**VIT_05s0020g04080, Acireductone dioxygenase 2, Vitis vinifera**

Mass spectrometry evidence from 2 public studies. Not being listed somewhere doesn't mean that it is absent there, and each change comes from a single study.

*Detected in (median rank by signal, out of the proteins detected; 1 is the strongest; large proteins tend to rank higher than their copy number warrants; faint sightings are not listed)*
- leaf petiole	#2000 of 3900 (1 study)
- leaf petiole (Vitis vinifera with Grapevine red blotch virus)	#2200 of 4000 (1 study)

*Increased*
- veraison vs pre-veraison [berry mesocarp of Niagara Rosada grapevine]: 1.7× (n=3)
- post-veraison vs pre-veraison [berry mesocarp of Niagara Rosada grapevine]: 2.9× (n=3)
- post-veraison vs veraison [berry mesocarp of Niagara Rosada grapevine]: 1.7× (n=3)